== Rhizobium favelukesii LPU83_4002 (Outer-membrane lipoprotein carrier protein) ==

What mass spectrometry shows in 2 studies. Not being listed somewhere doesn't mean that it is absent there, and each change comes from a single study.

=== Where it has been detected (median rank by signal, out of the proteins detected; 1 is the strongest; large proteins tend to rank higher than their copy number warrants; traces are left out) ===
cultured cells | rank 580 of 3300 (1 study)

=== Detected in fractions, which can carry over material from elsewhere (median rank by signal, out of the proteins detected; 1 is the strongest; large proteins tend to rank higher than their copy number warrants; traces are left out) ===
cultured cells, culture medium | rank 38 of 1000 (1 study)
cultured cells, cytosol | rank 230 of 1800 (1 study)